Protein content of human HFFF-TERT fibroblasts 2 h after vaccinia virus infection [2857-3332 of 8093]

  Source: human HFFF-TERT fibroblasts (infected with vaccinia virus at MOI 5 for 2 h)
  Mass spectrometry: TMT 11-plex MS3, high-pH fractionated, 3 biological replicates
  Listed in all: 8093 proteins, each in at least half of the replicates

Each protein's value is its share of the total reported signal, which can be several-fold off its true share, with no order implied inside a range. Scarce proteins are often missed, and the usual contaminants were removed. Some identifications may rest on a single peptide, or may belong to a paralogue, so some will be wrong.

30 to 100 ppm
Symbol	Organism
AATF	Homo sapiens
ABCC4	Homo sapiens
ABRAXAS2	Homo sapiens
ACOX3	Homo sapiens
ACP1	Homo sapiens
ACSF2	Homo sapiens
ACSL1	Homo sapiens
ACSS2	Homo sapiens
ACTR10	Homo sapiens
AFF4	Homo sapiens
ALDH6A1	Homo sapiens
ALG5	Homo sapiens
ANAPC1	Homo sapiens
ANAPC7	Homo sapiens
ANKRD28	Homo sapiens
ANKRD44	Homo sapiens
ANP32E	Homo sapiens
APOL2	Homo sapiens
ARHGAP24	Homo sapiens
ARHGEF40	Homo sapiens
ARL1	Homo sapiens
ARL3	Homo sapiens
ARMC8	Homo sapiens
ARMCX1	Homo sapiens
ATAD1	Homo sapiens
ATF1	Homo sapiens
ATF7IP	Homo sapiens
ATG2B	Homo sapiens
ATOX1	Homo sapiens
ATP12A	Homo sapiens
ATP6V0D1	Homo sapiens
ATP6V1F	Homo sapiens
AXL	Homo sapiens
B2M	Homo sapiens
BAIAP2L1	Homo sapiens
BAX	Homo sapiens
BBX	Homo sapiens
BCAT2	Homo sapiens
BCCIP	Homo sapiens
BGN	Homo sapiens
BICD1	Homo sapiens
BIRC2	Homo sapiens
BLTP3B	Homo sapiens
BPGM	Homo sapiens
BRD2	Homo sapiens
BTAF1	Homo sapiens
BUD31	Homo sapiens
C11orf54	Homo sapiens
C12orf57	Homo sapiens
C1orf52	Homo sapiens
C9orf78	Homo sapiens
CAND2	Homo sapiens
CAPN5	Homo sapiens
CASC3	Homo sapiens
CBFB	Homo sapiens
CCDC43	Homo sapiens
CCDC9	Homo sapiens
CCDC9B	Homo sapiens
CCZ1B	Homo sapiens
CD55	Homo sapiens
CD59	Homo sapiens
CD9	Homo sapiens
CDC23	Homo sapiens
CDC42EP3	Homo sapiens
CDC42EP4	Homo sapiens
CDK5RAP2	Homo sapiens
CDR2	Homo sapiens
CDYL	Homo sapiens
CEP170B	Homo sapiens
CERT1	Homo sapiens
CGGBP1	Homo sapiens
CHD2	Homo sapiens
CHD8	Homo sapiens
CHM	Homo sapiens
CHML	Homo sapiens
CHMP3	Homo sapiens
CIAO1	Homo sapiens
CIZ1	Homo sapiens
CKAP2	Homo sapiens
CLEC16A	Homo sapiens
CLMP	Homo sapiens
CLPB	Homo sapiens
CLPP	Homo sapiens
CNPY3	Homo sapiens
CNRIP1	Homo sapiens
COL7A1	Homo sapiens
COPS8	Homo sapiens
COPZ1	Homo sapiens
COX5A	Homo sapiens
COX6B1	Homo sapiens
CPSF3	Homo sapiens
CRBN	Homo sapiens
CSNK1A1	Homo sapiens
CSNK1E	Homo sapiens
CSTF1	Homo sapiens
CTBP1	Homo sapiens
CTPS2	Homo sapiens
CTSZ	Homo sapiens
CYP20A1	Homo sapiens
DBR1	Homo sapiens
DBT	Homo sapiens
DCAF13	Homo sapiens
DCPS	Homo sapiens
DCUN1D3	Homo sapiens
DDB2	Homo sapiens
DDX20	Homo sapiens
DDX3Y	Homo sapiens
DDX41	Homo sapiens
DDX52	Homo sapiens
DECR2	Homo sapiens
DENND10	Homo sapiens
DENND2B	Homo sapiens
DES	Homo sapiens
DHCR7	Homo sapiens
DNAJC2	Homo sapiens
DNM1	Homo sapiens
DNPEP	Homo sapiens
DPCD	Homo sapiens
DVL2	Homo sapiens
EFR3A	Homo sapiens
EIF2B5	Homo sapiens
EIF4ENIF1	Homo sapiens
EML1	Homo sapiens
ENY2	Homo sapiens
EOGT	Homo sapiens
EP300	Homo sapiens
EP400	Homo sapiens
EPM2AIP1	Homo sapiens
ERGIC1	Homo sapiens
ESS2	Homo sapiens
EWSR1	Homo sapiens
EXOSC9	Homo sapiens
FADS2	Homo sapiens
FAHD1	Homo sapiens
FAM136A	Homo sapiens
FAM91A1	Homo sapiens
FDFT1	Homo sapiens
FGF2	Homo sapiens
FKBP14	Homo sapiens
FKBP1A	Homo sapiens
FKBP2	Homo sapiens
FRG1	Homo sapiens
FRMD6	Homo sapiens
GABPA	Homo sapiens
GALK2	Homo sapiens
GGA1	Homo sapiens
GGCT	Homo sapiens
GIT1	Homo sapiens
GLE1	Homo sapiens
GLT8D1	Homo sapiens
GMDS	Homo sapiens
GMFB	Homo sapiens
GMPPA	Homo sapiens
GNA11	Homo sapiens
GNE	Homo sapiens
GNL3L	Homo sapiens
GNPNAT1	Homo sapiens
GOLM2	Homo sapiens
GPX7	Homo sapiens
GRAMD2B	Homo sapiens
GRHPR	Homo sapiens
GSK3A	Homo sapiens
GSK3B	Homo sapiens
GTF2E2	Homo sapiens
GTF3C5	Homo sapiens
H1-1	Homo sapiens
HACD3	Homo sapiens
HDAC1	Homo sapiens
HDAC7	Homo sapiens
HEATR3	Homo sapiens
HEATR5A	Homo sapiens
HEATR5B	Homo sapiens
HECTD3	Homo sapiens
HERC1	Homo sapiens
HMGCL	Homo sapiens
HMGN3	Homo sapiens
HRAS	Homo sapiens
HSPA14	Homo sapiens
IFT27	Homo sapiens
IGF1R	Homo sapiens
INTS3	Homo sapiens
INTS7	Homo sapiens
IRAK4	Homo sapiens
IRF2BP1	Homo sapiens
IRGQ	Homo sapiens
ISY1	Homo sapiens
ITGBL1	Homo sapiens
KANK1	Homo sapiens
KIF3A	Homo sapiens
KIF7	Homo sapiens
KNOP1	Homo sapiens
KPNA4	Homo sapiens
KRI1	Homo sapiens
LANCL1	Homo sapiens
LANCL2	Homo sapiens
LARP6	Homo sapiens
LARS2	Homo sapiens
LBR	Homo sapiens
LEO1	Homo sapiens
LLGL1	Homo sapiens
LRBA	Homo sapiens
LSM1	Homo sapiens
LSM14B	Homo sapiens
LSS	Homo sapiens
LUM	Homo sapiens
MACROH2A2	Homo sapiens
MAGED1	Homo sapiens
MAP2K4	Homo sapiens
MAPRE3	Homo sapiens
MARK2	Homo sapiens
MBD1	Homo sapiens
MCFD2	Homo sapiens
MED1	Homo sapiens
MED15	Homo sapiens
MED16	Homo sapiens
MEMO1	Homo sapiens
MGMT	Homo sapiens
MIDEAS	Homo sapiens
MKLN1	Homo sapiens
MKRN2	Homo sapiens
MMS19	Homo sapiens
MOB1B	Homo sapiens
MOCOS	Homo sapiens
MOSPD2	Homo sapiens
MPHOSPH8	Homo sapiens
MPI	Homo sapiens
MPP1	Homo sapiens
MRPL11	Homo sapiens
MRPL12	Homo sapiens
MRPL24	Homo sapiens
MRPL3	Homo sapiens
MRPL40	Homo sapiens
MRPL9	Homo sapiens
MRPS10	Homo sapiens
MRPS18B	Homo sapiens
MRPS35	Homo sapiens
MRPS9	Homo sapiens
MSH3	Homo sapiens
MTCH1	Homo sapiens
MTCH2	Homo sapiens
MTPAP	Homo sapiens
MTX2	Homo sapiens
MYG1	Homo sapiens
NADK2	Homo sapiens
NAGA	Homo sapiens
NAV2	Homo sapiens
NCAPD3	Homo sapiens
NCK1	Homo sapiens
NCK2	Homo sapiens
NCOA5	Homo sapiens
NDC1	Homo sapiens
NDUFA4	Homo sapiens
NDUFA7	Homo sapiens
NDUFA9	Homo sapiens
NDUFB11	Homo sapiens
NDUFS7	Homo sapiens
NECTIN3	Homo sapiens
NELFE	Homo sapiens
NFATC4	Homo sapiens
NFS1	Homo sapiens
NIPSNAP2	Homo sapiens
NKTR	Homo sapiens
NOL10	Homo sapiens
NOL8	Homo sapiens
NOM1	Homo sapiens
NOP53	Homo sapiens
NSA2	Homo sapiens
NTAN1	Homo sapiens
NUB1	Homo sapiens
NUP35	Homo sapiens
NUP62	Homo sapiens
NUP85	Homo sapiens
OPG055	Vaccinia virus
OPG067	Vaccinia virus
OSBPL11	Homo sapiens
OSBPL6	Homo sapiens
OSBPL9	Homo sapiens
OSTF1	Homo sapiens
OTULIN	Homo sapiens
PDCD10	Homo sapiens
PDE1C	Homo sapiens
PELP1	Homo sapiens
PGAM5	Homo sapiens
PI4K2A	Homo sapiens
PIGK	Homo sapiens
PIK3R1	Homo sapiens
PIN1	Homo sapiens
PIN4	Homo sapiens
PIP5K1A	Homo sapiens
PKD2	Homo sapiens
PLEKHA2	Homo sapiens
PLEKHA5	Homo sapiens
PLK1	Homo sapiens
PLXND1	Homo sapiens
PNO1	Homo sapiens
POGLUT1	Homo sapiens
POLD2	Homo sapiens
POLR2C	Homo sapiens
POLR3A	Homo sapiens
POM121	Homo sapiens
PON2	Homo sapiens
PPAT	Homo sapiens
PPHLN1	Homo sapiens
PPIC	Homo sapiens
PPIE	Homo sapiens
PPIG	Homo sapiens
PPIH	Homo sapiens
PPIL4	Homo sapiens
PPP2R3A	Homo sapiens
PPP6R1	Homo sapiens
PRC1	Homo sapiens
PRPF38B	Homo sapiens
PRPS1	Homo sapiens
PSMB10	Homo sapiens
PSPH	Homo sapiens
PTGES2	Homo sapiens
PTPRG	Homo sapiens
PTPRK	Homo sapiens
PTTG1IP	Homo sapiens
PXK	Homo sapiens
RAB12	Homo sapiens
RAB13	Homo sapiens
RAB2A	Homo sapiens
RAB31	Homo sapiens
RAB35	Homo sapiens
RABEP2	Homo sapiens
RABGGTA	Homo sapiens
RAD23A	Homo sapiens
RAPGEF6	Homo sapiens
RARS2	Homo sapiens
RASAL2	Homo sapiens
RBM12	Homo sapiens
RBM15	Homo sapiens
RBMS3	Homo sapiens
RBPMS	Homo sapiens
RCOR1	Homo sapiens
RCOR3	Homo sapiens
RECQL5	Homo sapiens
RELA	Homo sapiens
RHOA	Homo sapiens
RILPL1	Homo sapiens
RIMOC1	Homo sapiens
RIN1	Homo sapiens
RIPK2	Homo sapiens
RNASEL	Homo sapiens
RNF113A	Homo sapiens
RNF31	Homo sapiens
RNPS1	Homo sapiens
RP2	Homo sapiens
RPL36	Homo sapiens
RPRD1B	Homo sapiens
RPS27A	Homo sapiens
RPTOR	Homo sapiens
RRAGC	Homo sapiens
RRP15	Homo sapiens
RXRB	Homo sapiens
SAMD4A	Homo sapiens
SCCPDH	Homo sapiens
SCD	Homo sapiens
SCPEP1	Homo sapiens
SDC2	Homo sapiens
SDCBP	Homo sapiens
SEC11A	Homo sapiens
SEC14L1	Homo sapiens
SEC24A	Homo sapiens
SELENOS	Homo sapiens
SERPINE1	Homo sapiens
SERPINE2	Homo sapiens
SETDB1	Homo sapiens
SFRP1	Homo sapiens
SH3BP1	Homo sapiens
SIRPA	Homo sapiens
SKIC8	Homo sapiens
SLC12A4	Homo sapiens
SLC25A20	Homo sapiens
SLC25A31	Homo sapiens
SLC25A6	Homo sapiens
SLC2A1	Homo sapiens
SLC4A2	Homo sapiens
SLU7	Homo sapiens
SMAD2	Homo sapiens
SMC5	Homo sapiens
SMU1	Homo sapiens
SNRNP27	Homo sapiens
SNX33	Homo sapiens
SNX7	Homo sapiens
SOD2	Homo sapiens
SORBS2	Homo sapiens
SP1	Homo sapiens
SPAG7	Homo sapiens
SPIN1	Homo sapiens
SPR	Homo sapiens
SRBD1	Homo sapiens
SRCAP	Homo sapiens
SRP19	Homo sapiens
SRPK1	Homo sapiens
SRR	Homo sapiens
SRSF6	Homo sapiens
SSH1	Homo sapiens
SSR1	Homo sapiens
STAU2	Homo sapiens
STK38L	Homo sapiens
STOML2	Homo sapiens
STX12	Homo sapiens
STX4	Homo sapiens
SUMO3	Homo sapiens
SUPV3L1	Homo sapiens
TBC1D13	Homo sapiens
TBL1XR1	Homo sapiens
TCAF1	Homo sapiens
TCEA3	Homo sapiens
TCEAL4	Homo sapiens
TECR	Homo sapiens
TERT	Homo sapiens
TFIP11	Homo sapiens
TGFB2	Homo sapiens
TIA1	Homo sapiens
TK1	Homo sapiens
TMA7	Homo sapiens
TNIK	Homo sapiens
TNPO3	Homo sapiens
TOLLIP	Homo sapiens
TOR4A	Homo sapiens
TOX4	Homo sapiens
TRAPPC8	Homo sapiens
TRIM21	Homo sapiens
TRIM47	Homo sapiens
TRIM5	Homo sapiens
TRIR	Homo sapiens
TRMT6	Homo sapiens
TSPYL5	Homo sapiens
TTC27	Homo sapiens
TTC39C	Homo sapiens
TTF2	Homo sapiens
TTK	Homo sapiens
TUBG2	Homo sapiens
TWSG1	Homo sapiens
TXNDC9	Homo sapiens
UBE2H	Homo sapiens
UBE2J1	Homo sapiens
UBE2Q1	Homo sapiens
UBLCP1	Homo sapiens
UBR7	Homo sapiens
UBXN7	Homo sapiens
UQCRB	Homo sapiens
UQCRH	Homo sapiens
URB1	Homo sapiens
USP13	Homo sapiens
USP19	Homo sapiens
UTP15	Homo sapiens
UTP25	Homo sapiens
UTP3	Homo sapiens
VASN	Homo sapiens
VEZF1	Homo sapiens
VPS26B	Homo sapiens
VPS33B	Homo sapiens
VPS37A	Homo sapiens
VPS41	Homo sapiens
VPS52	Homo sapiens
VRK2	Homo sapiens
WAC	Homo sapiens
WASHC2C	Homo sapiens
WASL	Homo sapiens
WDFY1	Homo sapiens
WDR26	Homo sapiens
WDR33	Homo sapiens
WDR75	Homo sapiens
WNT5B	Homo sapiens
XPC	Homo sapiens
ZEB1	Homo sapiens
ZFYVE1	Homo sapiens
ZMYM3	Homo sapiens
ZNF207	Homo sapiens
ZNF281	Homo sapiens
ZNF318	Homo sapiens
ZNF512	Homo sapiens